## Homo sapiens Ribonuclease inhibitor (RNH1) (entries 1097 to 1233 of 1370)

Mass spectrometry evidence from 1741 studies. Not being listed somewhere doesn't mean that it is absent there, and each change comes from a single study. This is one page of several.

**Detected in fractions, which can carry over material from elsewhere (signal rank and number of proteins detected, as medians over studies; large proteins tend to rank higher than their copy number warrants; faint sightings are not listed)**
  neuroblastoma xenograft, plasma membrane; no. 850 of 4400 (1 study)
  HCT116 cells, nucleus; no. 820 of 4100 (2 studies, 760 to 890)
  trophectoderm stem cells, extracellular vesicles; no. 620 of 2300 (1 study)
  BLaER1 cells, chromatin; no. 900 of 4800 (1 study)
  HEK293T cells, extracellular vesicles; no. 850 of 4200 (1 study)
  16HBE14o- cells, microvesicles; no. 810 of 3800 (1 study)
  H1299 cells, nuclear inclusions; no. 790 of 3300 (1 study)
  PC-3 cells, extracellular vesicles; no. 830 of 3600 (1 study)
  HEK293F cells, cytosol; no. 740 of 2900 (1 study)
  retinal pigment epithelium, mitochondria-enriched fraction; no. 900 of 4100 (1 study)
  Expi293F cells, extracellular vesicles; no. 750 of 2900 (1 study)
  cerebral cortex, synaptoneurosomes; no. 1000 of 5400 (1 study)
  glomerulus, cellular fraction; no. 680 of 2300 (1 study)
  brain, sarkosyl-insoluble fraction; no. 720 of 2500 (1 study)
  metastatic melanoma tissue, extracellular vesicles; no. 1100 of 6000 (1 study)
  plasma cells, cell surface; no. 860 of 3500 (1 study)
  kidney organoids, extracellular matrix; no. 880 of 3500 (1 study)
  cerebral cortex, microvessels; no. 1200 of 6100 (1 study)
  blood plasma, depleted of abundant proteins; no. 900 of 3000 (3 studies, 150 to 940)
  BEAS-2B cells, nucleus; no. 1000 of 3600 (1 study)
  amniotic fluid, extracellular vesicles; no. 1100 of 4100 (2 studies, 750 to 1400)
  nasal epithelial cells, mucus; no. 1100 of 4000 (1 study)
  bronchial epithelial cells, mucus; no. 1100 of 4000 (1 study)
  kidney organoids, cellular fraction; no. 1100 of 4100 (1 study)
  HEK293T cells, REEP5-positive ER membrane vesicles; no. 1100 of 3700 (1 study)
  U2OS cells, mitochondria-enriched membranes; no. 1100 of 3900 (1 study)
  angular gyrus, sarkosyl-insoluble fraction; no. 1700 of 7500 (1 study)
  16HBE14o- cells, microvesicles (Homo sapiens with Mycobacteroides abscessus); no. 1400 of 4500 (1 study)

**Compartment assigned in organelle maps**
  cytosol; U2OS cells, NCI-H2009 cells, Flp-In 293 cells, HFFF2 cells, HEK293 cells, SGBS adipocytes, SGBS preadipocytes, THP-1 cells, iNeurons, HaCaT cells, iPSC-CMs, CFBE41o- cells, A549 cells
  cytoplasm; MRC-5 cells, fibroblasts, liver, HCT116 cells

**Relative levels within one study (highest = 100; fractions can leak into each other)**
  neural progenitor cells 100, cortical neurons 84, induced pluripotent stem cells 31
  liver sinusoidal endothelial cells 100, hepatic stellate cells 97, Kupffer cells 63, hepatocytes 22
  foreskin fibroblasts 100, embryoid bodies 14, induced pluripotent stem cells 12
  RKO cells 100, HT-29 cells 97, induced pluripotent stem cells 43
  foreskin fibroblasts 100, embryoid bodies 29, embryonic stem cells 22
  foreskin fibroblasts 100, embryoid bodies 41, embryonic stem cells 25
  epidermis 100, stratum corneum 43, subcutis 28, dermis 18
  OCI-AML2 cells 100, MV4-11 cells 92, MM1 cells 89, OCI-AML3 cells 84, down to SET-2 cells 15
  foreskin fibroblasts 100, 2102Ep cells 21, embryonic stem cells 8
  medial ganglionic eminence 100, dorsal subventricular zone 83, lateral ganglionic eminence 74, striatum 68, down to subplate 46
  HFE cells 100, NUGC cells 90, MKN cells 22
  HUVEC 100, iPSC-derived endothelial cells 76, induced pluripotent stem cells 12
  fractions of trophectoderm stem cells: whole 100, extracellular vesicles 75, nanovesicles 18
  CAL-33 cells 100, SK-N-AS cells 62, Jurkat cells 55, HEK293T cells 37
  RPE1 cells 100, U2OS cells 70, HCT116 cells 59, HEK293T cells 39
  SNU-387 cells 100, HLE cells 95, HLF cells 85, HuH-1 cells 73, down to Huh7 cells 35
  BLM cells 100, SK-MEL-2 cells 82, SK-MEL-147 cells 79, K562 cells 73, down to LPS141 cells 30
  PANC-1 cells 100, Panc 10.05 cells 76, AsPC-1 cells 67, HPAC cells 64, down to MIA PaCa-2 cells 39
  SNU-387 cells 100, HLE cells 96, HLF cells 85, HuH-1 cells 75, down to Huh7 cells 35
  GIN31 cells 100, GIN28 cells 90, astrocytes 56, GIN8 cells 41
  GIN28 cells membranes 100, GIN31 cells membranes 84, astrocytes membranes 60, GIN8 cells membranes 33
  SK-OV-3 cells 100, KURAMOCHI cells 91, OVSAHO cells 87, ES-2 cells 84, down to A2780 cells 42
  red blood cells 100, reticulocytes 58, bone marrow reticulocytes 14
  gastric tumor stroma 100, gastric tumor tissue immune cells 58, gastric tumor tissue 36
  fractions of neural stem cells: cytosol 100, whole 93, nucleus 28
  MOLM-16 cells 100, K562 cells 50, NOMO-1 cells 48
  MDA-MB-231 cells 100, MCF10A cells 97, BT-549 cells 50
  fractions of HEK293T cells: REEP5-positive ER membrane vesicles 100, whole 24, microsomes 23
  fractions of aorta: anion exchange early peak 100, anion exchange late peak 30, whole extract 16
  fractions of aorta: anion exchange late peak 100, whole extract 72, heparin cation exchange peak 33
  fractions of MDA-MB-231 cells: motile vesicles 100, blebbisomes 95, small extracellular vesicles 55, large extracellular vesicles 37

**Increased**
  about 31-33 weeks vs about 20 weeks of gestation, in albumin-depleted amniotic fluid from pregnant women: 1.5x (n=7)
  SARS-CoV-2 infection (24 h) vs mock, in human Calu-3 cells: 1.9x (n=3)
  day 70 vs day 0 of differentiation, in human cerebral organoids derived from stem cells: 1.6x (n=4)
  day 120 vs day 0 of differentiation, in human cerebral organoids derived from stem cells: 2x (n=4)
  0.1% blood spike-in vs no blood, in cerebrospinal fluid from human donors: 8.3x (n=4)
  1% blood spike-in vs no blood, in cerebrospinal fluid from human donors: 27x (n=4)
  subarachnoid hemorrhage vs control, in cerebrospinal fluid from human patients: 1.5x (n=4)
  cortical organoids (IDMA medium) vs undifferentiated iPSCs, in 10-week cortical organoids differentiated from human induced pluripotent stem cells vs human induced pluripotent stem cells (UCLiOO017-A-1 line): 5.3x (n=3)
  cortical organoids (BrainPhys medium) vs undifferentiated iPSCs, in 10-week cortical organoids differentiated from human induced pluripotent stem cells vs human induced pluripotent stem cells (UCLiOO017-A-1 line): 3.6x (n=3)
  embryoid body differentiation vs undifferentiated stem cells, in embryoid bodies differentiated from human HS980 embryonic stem cells vs human HS980 embryonic stem cells: 1.6x (n=3)
  UVA irradiation (24 h) vs unirradiated, in human HaCaT keratinocyte cell line: 1.5x (n=5)
  gefitinib-resistant HCC827/GR vs parental HCC827, in human HCC827 lung adenocarcinoma cells: 2.1x (n=3)
  14 days on 3D PDMS scaffolds vs day 0, in CD34-positive hematopoietic stem cells from mobilized peripheral blood of healthy donors, expanded in vitro: 1.6x (n=4)
  10 µM tebufenpyrad vs DMSO solvent control, 24 h, in culture medium of differentiated human HepaRG cells: 2x (n=3)
  25 µM mitragynine (24 h) vs DMSO vehicle, in human HT-29 colorectal adenocarcinoma cells: 1.9x (n=5)
  50 µM mitragynine (24 h) vs DMSO vehicle, in human HT-29 colorectal adenocarcinoma cells: 1.8x (n=5)
  induced hepatocytes vs iPSCs, both control, in induced hepatocytes differentiated from human iPSCs in culture vs human induced pluripotent stem cells: 1.6x (n=5)
  Ngn2-induced neurons (18 days) vs hiPSCs, in human hiPSC-derived Ngn2-induced neurons vs human hiPSCs: 1.7x (n=2)
  day 2 vs day 0 of neuronal differentiation, in H9 human embryonic stem cells differentiating into induced neurons by NGN2 induction: 1.4x (n=2)
  day 4 vs day 0 of neuronal differentiation, in H9 human embryonic stem cells differentiating into induced neurons by NGN2 induction: 1.7x (n=2)
  day 6 vs day 0 of neuronal differentiation, in H9 human embryonic stem cells differentiating into induced neurons by NGN2 induction: 1.7x (n=2)
  day 8 vs day 0 of neuronal differentiation, in H9 human embryonic stem cells differentiating into induced neurons by NGN2 induction: 2.4x (n=2); this study has 4 more such comparisons
  9 days of differentiation vs undifferentiated iPSCs, in human iPSC-derived NGN2-induced glial-free excitatory neurons (igNeurons) differentiated from iPSCs: 2x (n=3)
  day 40 neurons vs undifferentiated iPSCs, in human iPSC-derived NGN2-induced glial-free excitatory neurons (igNeurons) differentiated from iPSCs: 1.7x (n=3)
  day 7 of neuronal induction vs undifferentiated iPSCs, in human iPSC-derived cells carrying doxycycline-inducible NGN2, cultured feeder-free: 3.1x (n=3)
  day 14 of neuronal induction vs undifferentiated iPSCs, in human iPSC-derived cells carrying doxycycline-inducible NGN2, cultured feeder-free: 2.7x (n=3)
  day 60 vs day 5 of maturation, wild type, in human iPSC-derived cardiomyocytes: 10x (n=3)
  day 60 vs day 5 of maturation, cTnC D65A mutant, in human iPSC-derived cardiomyocytes: 5.7x (n=3)
  iPSC-derived endothelial cells (day 21) vs undifferentiated iPSCs, in human iPSC-derived endothelial cells vs human induced pluripotent stem cells: 5.4x (n=3)
  day 17 of differentiation vs day 0, in human induced pluripotent stem cells differentiated into keratinocytes in culture: 5.4x (n=5)
  day 3 of neuronal differentiation vs undifferentiated iPSCs, in human KOLF2.1J iPSCs differentiated into neurons in culture: 1.7x (n=5)
  day 7 of neuronal differentiation vs undifferentiated iPSCs, in human KOLF2.1J iPSCs differentiated into neurons in culture: 2.3x (n=5)
  day 10 of neuronal differentiation vs undifferentiated iPSCs, in human KOLF2.1J iPSCs differentiated into neurons in culture: 3.3x (n=5)
  day 14 of neuronal differentiation vs undifferentiated iPSCs, in human KOLF2.1J iPSCs differentiated into neurons in culture: 3.8x (n=5); this study has 2 more such comparisons
  day 3 vs day 0 of doxycycline-induced NGN3 differentiation, in human NGN3-inducible iPSC-derived neurons (NGN3m line) differentiated in culture: 2.7x (n=3)
  day 5 vs day 0 of doxycycline-induced NGN3 differentiation, in human NGN3-inducible iPSC-derived neurons (NGN3m line) differentiated in culture: 2.3x (n=3)
  ATP6V1E1 knockdown vs non-targeting control, in lysosomes isolated by Lyso-IP from human K562 CRISPRi cells (total lysosomal extract): 1.3x (n=3)
  LIN28A shRNA knockdown vs scrambled shRNA, in human imatinib-resistant ImR K562 cells transduced with shRNA: 1.3x (n=3)
  differentiation day 4 (96 h) vs proliferating myoblasts (day -1), in immortalized human KM155C25 skeletal muscle satellite cells: 1.4x (n=3)
  severe alcohol-related hepatitis vs healthy liver, in RIPA-soluble protein fraction of human liver tissue: 1.5x (n=11)
  co-culture with neural progenitor cells vs spheroids alone, in human MCF-7 breast cancer cells FACS-sorted from 3D spheroids: 1.3x (n=4)
  radioresistant vs parental (radiosensitive), in human MDA-MB-231 triple-negative breast cancer cells: 1.7x (n=3)
  neural progenitor cells vs pluripotent stem cells, in neural progenitor cells differentiated from human induced pluripotent stem cells vs human induced pluripotent stem cells: 2.5x (n=6)
  day 21 neural stem cells vs day 0 iPSCs, in 3D neural stem cell spheroids derived from human SBAD2 iPSCs by neural induction vs human SBAD2 induced pluripotent stem cells: 1.9x (n=5)
  day 120 vs day 40 in hSYN1::dTomato+ neurons, in hSYN1::dTomato-positive cells FACS-sorted from telencephalic organoids grown from human H9 dual reporter stem cells: 1.5x (n=3)
  day 59 duct-like organoids vs day 13 pancreatic progenitors, in pancreatic cells differentiated in vitro from human embryonic stem cell line HUES8: 1.8x (n=3)
  castration-resistant LNCaP-AI vs hormone-naive LNCaP tumours, in orthotopic tumours from human LNCaP prostate cancer cells grown in the prostate of male nude mice: 2.4x (n=3)
  erythrocytes vs circulating reticulocytes, in human erythrocytes isolated from peripheral blood vs human circulating reticulocytes isolated from peripheral blood: 1.8x (n=4)
  periodontitis vs periodontally healthy, in whole saliva of adults aged 55-64 years: 1.7x (n=15)
  10 µM TBBPA vs DMSO (8 days), in in vitro differentiated human SGBS adipocytes: 1.6x (n=4)
  semantic dementia vs non-demented controls, in laser-microdissected grey matter of temporal cortex from human post-mortem brain: 1.6x (n=22)
  early-onset Alzheimer's disease vs age-matched cognitively unimpaired younger controls, in post-mortem middle temporal lobe grey matter from human donors: 1.7x (n=11)
  olaparib vs DMSO, both ARH3 knockout with 90 min H2O2, in chromatin fraction of human U2OS ARH3 knockout cells: 1.6x (n=4)
  H2O2 (5 min) vs untreated, in chromatin fraction of human U2OS cells: 2.9x (n=4)
  H2O2 (20 min) vs untreated, in chromatin fraction of human U2OS cells: 3.1x (n=4)
  H2O2 (60 min) vs untreated, in chromatin fraction of human U2OS cells: 2x (n=4)
  CKD stage 5 vs CKD stage 1, in urine of adult people: 4.6x (n=9)
  reconditioning with whole blood vs decellularized, in tissue-engineered human veins: 4.3x (n=15)
  etoposide-resistant WERI-ETOR vs parental WERI-RB1, in human WERI-RB1 retinoblastoma cells: 2x (n=5)

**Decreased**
  ITM2B knockdown vs control, in migrasomes purified from human 786-O renal carcinoma cells: 1.5x (n=3)
  HIV-1 and SARS-CoV-2 co-infection vs mock, in primary human brain astrocytes cultured from healthy cortical tissue: 1.4x (n=3)
  EBV infection (7 days) vs uninfected, in primary B cells isolated from human peripheral blood and cultured: 1.3x (n=3)
  5 µM CdCl2 (24 h) vs untreated, in human BEAS-2B bronchial epithelial cells: 2.8x (n=6)
  5 µM sodium arsenite (24 h) vs untreated, in human BEAS-2B bronchial epithelial cells: 1.8x (n=9)
  ARDS vs healthy control, in sorted CD14++CD16- classical blood monocytes of adults: 2.5x (n=4)
  adipogenic differentiation (14 days) vs undifferentiated, in human bone marrow-derived mesenchymal stromal cells expanded in culture: 2.7x (n=5)
  bone marrow (immature) reticulocytes vs circulating reticulocytes, in human bone marrow reticulocytes vs human circulating reticulocytes isolated from peripheral blood: 4.3x (n=4)
  BT-549 triple-negative breast cancer cells vs non-tumorigenic MCF-10A cells, in human BT-549 breast cancer cells vs human MCF-10A breast epithelial cells: 1.9x (n=9)
  wild-type anastellin (30 µM, 24 h) vs untreated, in conditioned basal media from primary human coronary artery smooth muscle cells: 2.2x (n=3)
  doxycycline-induced anti-PRSS35 shRNA vs anti-PRSS35 shRNA without doxycycline (DMSO), in extracellular matrix purified from cultured human dermal fibroblasts with inducible shRNA, treated with sorbitol: 1.6x (n=3)
  60 days of differentiation vs undifferentiated stem cells, in human neocortex-derived neuroepithelial stem cell cultures: 1.5x (n=3)
  invasive carcinoma vs FOXJ1-negative epithelium, in laser-microdissected epithelial cells from human fallopian tube lesions and high-grade serous carcinoma: 1.9x (n=6)
  5 µM FRB44 vs untreated, in patient-derived GNS166 glioma stem cells cultured as adherent neural stem cell cultures: 1.6x (n=4)
  5 µM FRB56 vs untreated, in patient-derived GNS166 glioma stem cells cultured as adherent neural stem cell cultures: 1.6x (n=4)
  YME1L siRNA vs control siRNA, in Tim8b knockout, in mitochondria isolated from human HEK293 cells: 2.1x (n=3)
  PNPLA3-I148M vs wild-type PNPLA3, in human Hep3B hepatoma cells with endogenous PNPLA3 (HiBiT-tagged): 1.5x (n=8)